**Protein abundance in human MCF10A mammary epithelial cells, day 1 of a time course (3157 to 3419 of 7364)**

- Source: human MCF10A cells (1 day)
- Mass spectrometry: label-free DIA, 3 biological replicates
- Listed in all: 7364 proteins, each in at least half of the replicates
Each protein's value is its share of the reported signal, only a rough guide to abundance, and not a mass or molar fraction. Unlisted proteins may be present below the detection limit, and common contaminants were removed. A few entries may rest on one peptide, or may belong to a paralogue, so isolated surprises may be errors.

| Rank | Gene | Description | Share (ppm) |
| --- | --- | --- | --- |
| 3157 | AKT1 | RAC-alpha serine/threonine-protein kinase | 19 |
| 3158 | LSM14A | Protein LSM14 homolog A | 19 |
| 3159 | LARP7 | La-related protein 7 | 19 |
| 3160 | PPP1R10 | Serine/threonine-protein phosphatase 1 regulatory subunit 10 | 19 |
| 3161 | TPP1 | Tripeptidyl-peptidase 1 | 19 |
| 3162 | CFL2 | Cofilin-2 | 19 |
| 3163 | TRMT1L | tRNA (guanine(27)-N(2))-dimethyltransferase | 19 |
| 3164 | FLRT3 | Leucine-rich repeat transmembrane protein FLRT3 | 19 |
| 3165 | PNKP | Bifunctional polynucleotide phosphatase/kinase | 19 |
| 3166 | NDUFB3 | NADH dehydrogenase [ubiquinone] 1 beta subcomplex subunit 3 | 19 |
| 3167 | FAHD2A | Oxaloacetate tautomerase FAHD2A, mitochondrial | 19 |
| 3168 | MCCC1 | Methylcrotonoyl-CoA carboxylase subunit alpha, mitochondrial | 19 |
| 3169 | MRPS11 | Small ribosomal subunit protein uS11m | 19 |
| 3170 | ABHD16A | Phosphatidylserine lipase ABHD16A | 19 |
| 3171 | GMPR2 | GMP reductase 2 | 19 |
| 3172 | ACADSB | Short/branched chain specific acyl-CoA dehydrogenase, mitochondrial | 19 |
| 3173 | RAB5B | Ras-related protein Rab-5B | 19 |
| 3174 | RAB11FIP5 | Rab11 family-interacting protein 5 | 19 |
| 3175 | TIMM8B | Mitochondrial import inner membrane translocase subunit Tim8 B | 19 |
| 3176 | LAMTOR5 | Ragulator complex protein LAMTOR5 | 19 |
| 3177 | FTO | Alpha-ketoglutarate-dependent dioxygenase FTO | 19 |
| 3178 | CDC23 | Cell division cycle protein 23 homolog | 19 |
| 3179 | NDUFC2 | NADH dehydrogenase [ubiquinone] 1 subunit C2 | 19 |
| 3180 | hCG_1984214 | HCG1984214, isoform CRA_a | 19 |
| 3181 | EPS8L1 | Epidermal growth factor receptor kinase substrate 8-like protein 1 | 19 |
| 3182 | ECI2 | Enoyl-CoA delta isomerase 2 | 19 |
| 3183 | QTRT1 | Queuine tRNA-ribosyltransferase catalytic subunit 1 | 19 |
| 3184 | ERCC6L | DNA excision repair protein ERCC-6-like | 19 |
| 3185 | BUD31 | Protein BUD31 homolog | 19 |
| 3186 | SH2D4A | SH2 domain-containing protein 4A | 19 |
| 3187 | TK1 | Thymidine kinase, cytosolic | 19 |
| 3188 | NELFCD | Negative elongation factor C/D | 19 |
| 3189 | RALGAPB | Ral GTPase-activating protein subunit beta | 19 |
| 3190 | POLR2L | DNA-directed RNA polymerases I, II, and III subunit RPABC5 | 19 |
| 3191 | DNAJC19 | Mitochondrial import inner membrane translocase subunit TIM14 | 19 |
| 3192 | HERC2 | E3 ubiquitin-protein ligase HERC2 | 19 |
| 3193 | EMC6 | ER membrane protein complex subunit 6 | 19 |
| 3194 | MPC1 | Mitochondrial pyruvate carrier 1 | 19 |
| 3195 | STAP2 | Signal-transducing adaptor protein 2 | 18 |
| 3196 | MAP1B | Microtubule-associated protein 1B | 18 |
| 3197 | MFSD10 | Major facilitator superfamily domain-containing protein 10 | 18 |
| 3198 | NT5C3B | 7-methylguanosine phosphate-specific 5'-nucleotidase | 18 |
| 3199 | MIA2 | Melanoma inhibitory activity protein 2 | 18 |
| 3200 | MON2 | Protein MON2 homolog | 18 |
| 3201 | GPN1 | GPN-loop GTPase 1 | 18 |
| 3202 | PRCC | Proline-rich protein PRCC | 18 |
| 3203 | CIP2A | Protein CIP2A | 18 |
| 3204 | ATG9A | Autophagy-related protein 9A | 18 |
| 3205 | RAPH1 | Ras-associated and pleckstrin homology domains-containing protein 1 | 18 |
| 3206 | POLR1D | DNA-directed RNA polymerases I and III subunit RPAC2 | 18 |
| 3207 | COG7 | Conserved oligomeric Golgi complex subunit 7 | 18 |
| 3208 | TUBB2A | Tubulin beta-2A chain | 18 |
| 3209 | CIAO1 | Probable cytosolic iron-sulfur protein assembly protein CIAO1 | 18 |
| 3210 | VPS53 | Vacuolar protein sorting-associated protein 53 homolog | 18 |
| 3211 | UBQLN2 | Ubiquilin-2 | 18 |
| 3212 | DUSP3 | Dual specificity protein phosphatase 3 | 18 |
| 3213 | SPECC1L | Cytospin-A | 18 |
| 3214 | ZC3H4 | Zinc finger CCCH domain-containing protein 4 | 18 |
| 3215 | RFC1 | Replication factor C subunit 1 | 18 |
| 3216 | PCID2 | PCI domain-containing protein 2 | 18 |
| 3217 | TSPYL1 | Testis-specific Y-encoded-like protein 1 | 18 |
| 3218 | SAP30BP | SAP30-binding protein | 18 |
| 3219 | MRTFB | Myocardin-related transcription factor B | 18 |
| 3220 | DOCK9 | Dedicator of cytokinesis protein 9 | 18 |
| 3221 | IAH1 | Isoamyl acetate-hydrolyzing esterase 1 homolog | 18 |
| 3222 | HMCES | Abasic site processing protein HMCES | 18 |
| 3223 | IRF2BP2 | Interferon regulatory factor 2-binding protein 2 | 18 |
| 3224 | DOCK1 | Dedicator of cytokinesis protein 1 | 18 |
| 3225 | GPRC5A | Retinoic acid-induced protein 3 | 18 |
| 3226 | DPH5 | Diphthine methyl ester synthase | 18 |
| 3227 | PCM1 | Pericentriolar material 1 protein | 18 |
| 3228 | BAX | Apoptosis regulator BAX | 18 |
| 3229 | RIOX2 | Ribosomal oxygenase 2 | 18 |
| 3230 | POLE4 | DNA polymerase epsilon subunit 4 | 18 |
| 3231 | ALG1 | Chitobiosyldiphosphodolichol beta-mannosyltransferase | 18 |
| 3232 | NACC1 | Nucleus accumbens-associated protein 1 | 18 |
| 3233 | TACC3 | Transforming acidic coiled-coil-containing protein 3 | 18 |
| 3234 | HOOK1 | Protein Hook homolog 1 | 18 |
| 3235 | ANAPC5 | Anaphase-promoting complex subunit 5 | 18 |
| 3236 | MRPL55 | Large ribosomal subunit protein mL55 | 18 |
| 3237 | LMF2 | Lipase maturation factor 2 | 18 |
| 3238 | DCBLD2 | Discoidin, CUB and LCCL domain-containing protein 2 | 18 |
| 3239 | DHPS | Deoxyhypusine synthase | 18 |
| 3240 | CHD8 | Chromodomain-helicase-DNA-binding protein 8 | 18 |
| 3241 | GNPAT | Dihydroxyacetone phosphate acyltransferase | 18 |
| 3242 | CBL | E3 ubiquitin-protein ligase CBL | 18 |
| 3243 | EXOSC7 | Exosome complex component RRP42 | 18 |
| 3244 | PLCG1 | 1-phosphatidylinositol 4,5-bisphosphate phosphodiesterase gamma-1 | 18 |
| 3245 | SLC4A7 | Sodium bicarbonate cotransporter 3 | 18 |
| 3246 | LEO1 | RNA polymerase-associated protein LEO1 | 18 |
| 3247 | ECSIT | Evolutionarily conserved signaling intermediate in Toll pathway, mitochondrial | 18 |
| 3248 | NDUFB1 | NADH dehydrogenase [ubiquinone] 1 beta subcomplex subunit 1 | 18 |
| 3249 | EIF4EBP1 | Eukaryotic translation initiation factor 4E-binding protein 1 | 18 |
| 3250 | IPO11 | Importin-11 | 18 |
| 3251 | CASK | Peripheral plasma membrane protein CASK | 18 |
| 3252 | MSLN | Mesothelin | 18 |
| 3253 | YRDC | Threonylcarbamoyl-AMP synthase | 18 |
| 3254 | CCZ1B/CCZ1 | Vacuolar fusion protein CCZ1 homolog B | 18 |
| 3255 | B4GALT1 | Beta-1,4-galactosyltransferase 1 | 18 |
| 3256 | DLGAP4 | Disks large-associated protein 4 | 18 |
| 3257 | HECTD3 | E3 ubiquitin-protein ligase HECTD3 | 18 |
| 3258 | PIP5K1A | Phosphatidylinositol 4-phosphate 5-kinase type-1 alpha | 18 |
| 3259 | DAG1 | Dystroglycan 1 | 18 |
| 3260 | ZFYVE16 | Zinc finger FYVE domain-containing protein 16 | 18 |
| 3261 | PHAX | Phosphorylated adapter RNA export protein | 18 |
| 3262 | AKAP8 | A-kinase anchor protein 8 | 18 |
| 3263 | SYNGR2 | Synaptogyrin-2 | 18 |
| 3264 | PPP1R2 | Protein phosphatase inhibitor 2 | 18 |
| 3265 | ADAM10 | Disintegrin and metalloproteinase domain-containing protein 10 | 18 |
| 3266 | PPM1A | Protein phosphatase 1A | 18 |
| 3267 | ZC3H7A | Zinc finger CCCH domain-containing protein 7A | 18 |
| 3268 | WDR81 | WD repeat-containing protein 81 | 18 |
| 3269 | ACBD5 | Acyl-CoA-binding domain-containing protein 5 | 18 |
| 3270 | VPS11 | Vacuolar protein sorting-associated protein 11 homolog | 18 |
| 3271 | COX6B1 | Cytochrome c oxidase subunit 6B1 | 18 |
| 3272 | PRKACB | cAMP-dependent protein kinase catalytic subunit beta | 18 |
| 3273 | ELOA | Elongin-A | 18 |
| 3274 | RBBP6 | E3 ubiquitin-protein ligase RBBP6 | 18 |
| 3275 | ESRP2 | Epithelial splicing regulatory protein 2 | 18 |
| 3276 | DDX49 | Probable ATP-dependent RNA helicase DDX49 | 18 |
| 3277 | MFAP1 | Microfibrillar-associated protein 1 | 18 |
| 3278 | EPHB4 | Ephrin type-B receptor 4 | 18 |
| 3279 | F3 | Tissue factor | 18 |
| 3280 | UEVLD | Ubiquitin-conjugating enzyme E2 variant 3 | 18 |
| 3281 | MRPL54 | Large ribosomal subunit protein mL54 | 18 |
| 3282 | SENP3 | Sentrin-specific protease 3 | 18 |
| 3283 | ARFIP2 | Arfaptin-2 | 18 |
| 3284 | EDEM3 | ER degradation-enhancing alpha-mannosidase-like protein 3 | 18 |
| 3285 | ACAP2 | Arf-GAP with coiled-coil, ANK repeat and PH domain-containing protein 2 | 18 |
| 3286 | MKKS | Alternative protein MKKS | 18 |
| 3287 | CD81 | CD81 antigen | 18 |
| 3288 | DUS2 | tRNA-dihydrouridine(20) synthase [NAD(P)+]-like | 18 |
| 3289 | HCCS | Holocytochrome c-type synthase | 17 |
| 3290 | EML3 | Echinoderm microtubule-associated protein-like 3 | 17 |
| 3291 | PTRHD1 | Putative peptidyl-tRNA hydrolase PTRHD1 | 17 |
| 3292 | AKT1S1 | Proline-rich AKT1 substrate 1 | 17 |
| 3293 | UBL4A | Ubiquitin-like protein 4A | 17 |
| 3294 | MMAB | Corrinoid adenosyltransferase MMAB | 17 |
| 3295 | PELO | Protein pelota homolog | 17 |
| 3296 | TRMT5 | tRNA (guanine(37)-N(1))-methyltransferase | 17 |
| 3297 | GALK1 | Galactokinase | 17 |
| 3298 | LMBRD1 | Lysosomal cobalamin transport escort protein LMBD1 | 17 |
| 3299 | SUN2 | SUN domain-containing protein 2 | 17 |
| 3300 | CDK7 | Cyclin-dependent kinase 7 | 17 |
| 3301 | MRPS33 | Small ribosomal subunit protein mS33 | 17 |
| 3302 | AIDA | Axin interactor, dorsalization-associated protein | 17 |
| 3303 | OCRL | Inositol polyphosphate 5-phosphatase OCRL | 17 |
| 3304 | WDR33 | pre-mRNA 3' end processing protein WDR33 | 17 |
| 3305 | RBM22 | Pre-mRNA-splicing factor RBM22 | 17 |
| 3306 | FN1 | Fibronectin | 17 |
| 3307 | BAG5 | BAG family molecular chaperone regulator 5 | 17 |
| 3308 | FPGS | Folylpolyglutamate synthase, mitochondrial | 17 |
| 3309 | CCS | Copper chaperone for superoxide dismutase | 17 |
| 3310 | TIMM9 | Mitochondrial import inner membrane translocase subunit Tim9 | 17 |
| 3311 | PARVA | Alpha-parvin | 17 |
| 3312 | POLR3B | DNA-directed RNA polymerase III subunit RPC2 | 17 |
| 3313 | MYO9B | Unconventional myosin-IXb | 17 |
| 3314 | MYORG | Myogenesis-regulating glycosidase | 17 |
| 3315 | TBC1D5 | TBC1 domain family member 5 | 17 |
| 3316 | CHAMP1 | Chromosome alignment-maintaining phosphoprotein 1 | 17 |
| 3317 | TRIM26 | Tripartite motif-containing protein 26 | 17 |
| 3318 | PPIL1 | Peptidyl-prolyl cis-trans isomerase-like 1 | 17 |
| 3319 | SLC30A7 | Zinc transporter 7 | 17 |
| 3320 | ANKRD50 | Ankyrin repeat domain-containing protein 50 | 17 |
| 3321 | LLGL1 | Lethal(2) giant larvae protein homolog 1 | 17 |
| 3322 | GTPBP1 | GTP-binding protein 1 | 17 |
| 3323 | H0YIV9 | Glutamyl-tRNA(Gln) amidotransferase subunit C, mitochondrial | 17 |
| 3324 | MTMR2 | Phosphatidylinositol-3,5-bisphosphate 3-phosphatase MTMR2 | 17 |
| 3325 | NUDT4 | Diphosphoinositol polyphosphate phosphohydrolase 2 | 17 |
| 3326 | THUMPD3 | tRNA (guanine(6)-N(2))-methyltransferase THUMP3 | 17 |
| 3327 | UBE2S | Ubiquitin-conjugating enzyme E2 S | 17 |
| 3328 | HOMER3 | Homer protein homolog 3 | 17 |
| 3329 | CCDC43 | Coiled-coil domain-containing protein 43 | 17 |
| 3330 | VPS33A | Vacuolar protein sorting-associated protein 33A | 17 |
| 3331 | TPX2 | Targeting protein for Xklp2 | 17 |
| 3332 | ETFDH | Electron transfer flavoprotein-ubiquinone oxidoreductase, mitochondrial | 17 |
| 3333 | GRK2 | Beta-adrenergic receptor kinase 1 | 17 |
| 3334 | B2M | Beta-2-microglobulin | 17 |
| 3335 | ARPC1A | Actin-related protein 2/3 complex subunit 1A | 17 |
| 3336 | STXBP1 | Syntaxin-binding protein 1 | 17 |
| 3337 | MYO5B | Unconventional myosin-Vb | 17 |
| 3338 | SEL1L | Protein sel-1 homolog 1 | 17 |
| 3339 | AKAP1 | A-kinase anchor protein 1, mitochondrial | 17 |
| 3340 | RMDN3 | Regulator of microtubule dynamics protein 3 | 17 |
| 3341 | TIMM21 | Mitochondrial import inner membrane translocase subunit Tim21 | 17 |
| 3342 | ABI2 | Abl interactor 2 | 17 |
| 3343 | EXOSC1 | Exosome complex component CSL4 | 17 |
| 3344 | PPIG | Peptidyl-prolyl cis-trans isomerase G | 17 |
| 3345 | DHX8 | ATP-dependent RNA helicase DHX8 | 17 |
| 3346 | EIPR1 | EARP and GARP complex-interacting protein 1 | 17 |
| 3347 | GLA | Alpha-galactosidase A | 17 |
| 3348 | CTTNBP2NL | CTTNBP2 N-terminal-like protein | 17 |
| 3349 | SPAG7 | Sperm-associated antigen 7 | 17 |
| 3350 | UBE2E1 | Ubiquitin-conjugating enzyme E2 E1 | 17 |
| 3351 | NCS1 | Neuronal calcium sensor 1 | 17 |
| 3352 | EXOC6B | Exocyst complex component 6B | 17 |
| 3353 | DDX51 | ATP-dependent RNA helicase DDX51 | 17 |
| 3354 | XRCC1 | DNA repair protein XRCC1 | 17 |
| 3355 | GPKOW | G-patch domain and KOW motifs-containing protein | 17 |
| 3356 | RARS2 | Probable arginine--tRNA ligase, mitochondrial | 17 |
| 3357 | TIMMDC1 | Complex I assembly factor TIMMDC1, mitochondrial | 17 |
| 3358 | VAMP3 | Vesicle-associated membrane protein 3 | 17 |
| 3359 | RIPK2 | Receptor-interacting serine/threonine-protein kinase 2 | 17 |
| 3360 | KEAP1 | Kelch-like ECH-associated protein 1 | 17 |
| 3361 | ABCC4 | ATP-binding cassette sub-family C member 4 | 17 |
| 3362 | AGTRAP | Type-1 angiotensin II receptor-associated protein | 17 |
| 3363 | NRAS | GTPase NRas | 17 |
| 3364 | PSMB8 | Proteasome subunit beta type-8 | 16 |
| 3365 | PTPRK | Protein-tyrosine-phosphatase | 16 |
| 3366 | OSBPL3 | Oxysterol-binding protein-related protein 3 | 16 |
| 3367 | DHTKD1 | 2-oxoadipate dehydrogenase complex component E1 | 16 |
| 3368 | APOL2 | Apolipoprotein L2 | 16 |
| 3369 | TRAPPC5 | Trafficking protein particle complex subunit 5 | 16 |
| 3370 | GLRX | Glutaredoxin-1 | 16 |
| 3371 | EFR3A | Protein EFR3 homolog A | 16 |
| 3372 | AKT2 | RAC-beta serine/threonine-protein kinase | 16 |
| 3373 | MRPS6 | Small ribosomal subunit protein bS6m | 16 |
| 3374 | COX7A2L | Cytochrome c oxidase subunit 7A2-like, mitochondrial | 16 |
| 3375 | PRKD2 | Serine/threonine-protein kinase D2 | 16 |
| 3376 | NPC2 | NPC intracellular cholesterol transporter 2 | 16 |
| 3377 | MRPL48 | Large ribosomal subunit protein mL48 | 16 |
| 3378 | APOOL | MICOS complex subunit MIC27 | 16 |
| 3379 | MIOS | GATOR2 complex protein MIOS | 16 |
| 3380 | ARMC10 | Armadillo repeat-containing protein 10 | 16 |
| 3381 | BCAR3 | Breast cancer anti-estrogen resistance protein 3 | 16 |
| 3382 | SCO1 | Protein SCO1 homolog, mitochondrial | 16 |
| 3383 | GAB1 | GRB2-associated-binding protein 1 | 16 |
| 3384 | ARAP3 | Arf-GAP with Rho-GAP domain, ANK repeat and PH domain-containing protein 3 | 16 |
| 3385 | TRMT61A | tRNA (adenine(58)-N(1))-methyltransferase catalytic subunit TRMT61A | 16 |
| 3386 | NEDD1 | Protein NEDD1 | 16 |
| 3387 | YIF1B | Protein YIF1B | 16 |
| 3388 | MYD88 | Myeloid differentiation primary response protein MyD88 | 16 |
| 3389 | BNIP1 | Vesicle transport protein SEC20 | 16 |
| 3390 | GRIPAP1 | GRIP1-associated protein 1 | 16 |
| 3391 | SOAT1 | Sterol O-acyltransferase 1 | 16 |
| 3392 | SCAMP2 | Secretory carrier-associated membrane protein 2 | 16 |
| 3393 | NME7 | Nucleoside diphosphate kinase homolog 7 | 16 |
| 3394 | CWC22 | Pre-mRNA-splicing factor CWC22 homolog | 16 |
| 3395 | CASP3 | Caspase-3 | 16 |
| 3396 | SULT1A3/SULT1A4 | Sulfotransferase 1A3 | 16 |
| 3397 | ENDOG | Endonuclease G, mitochondrial | 16 |
| 3398 | NGDN | Neuroguidin | 16 |
| 3399 | ACOX3 | Peroxisomal acyl-coenzyme A oxidase 3 | 16 |
| 3400 | ASAP1 | Arf-GAP with SH3 domain, ANK repeat and PH domain-containing protein 1 | 16 |
| 3401 | QRICH1 | Transcriptional regulator QRICH1 | 16 |
| 3402 | CNOT9 | CCR4-NOT transcription complex subunit 9 | 16 |
| 3403 | UBE2T | Ubiquitin-conjugating enzyme E2 T | 16 |
| 3404 | TAMM41 | Phosphatidate cytidylyltransferase, mitochondrial | 16 |
| 3405 | SLC25A15 | Mitochondrial ornithine transporter 1 | 16 |
| 3406 | TEX264 | Testis-expressed protein 264 | 16 |
| 3407 | CTNNBIP1 | Beta-catenin-interacting protein 1 | 16 |
| 3408 | DHX57 | Putative ATP-dependent RNA helicase DHX57 | 16 |
| 3409 | LAMTOR4 | Ragulator complex protein LAMTOR4 | 16 |
| 3410 | THEM6 | Protein THEM6 | 16 |
| 3411 | H1-3 | Histone H1.3 | 16 |
| 3412 | HSF1 | Heat shock factor protein 1 | 16 |
| 3413 | STAM2 | Signal transducing adapter molecule 2 | 16 |
| 3414 | INTS9 | Integrator complex subunit 9 | 16 |
| 3415 | BRD2 | Bromodomain-containing protein 2 | 16 |
| 3416 | COMMD3 | COMM domain-containing protein 3 | 16 |
| 3417 | LCMT1 | Leucine carboxyl methyltransferase 1 | 16 |
| 3418 | TRADD | Tumor necrosis factor receptor type 1-associated DEATH domain protein | 16 |
| 3419 | LRWD1 | Leucine-rich repeat and WD repeat-containing protein 1 | 16 |